CDK5 Cyclin dependent kinase 5, Macaca fascicularis [A0A2K5TYL9]

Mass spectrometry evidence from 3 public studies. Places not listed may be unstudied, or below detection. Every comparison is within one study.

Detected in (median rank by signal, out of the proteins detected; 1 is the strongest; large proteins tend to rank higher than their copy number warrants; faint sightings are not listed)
spinal cord [#670 of 5200 (1 study)]
cerebral cortex [#910 of 5300 (1 study)]
liver [#1600 of 4300 (1 study)]

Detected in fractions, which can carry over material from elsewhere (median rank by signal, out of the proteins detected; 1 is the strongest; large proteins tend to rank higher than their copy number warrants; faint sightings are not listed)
cerebral cortex, synaptosomes [#1000 of 7900 (1 study)]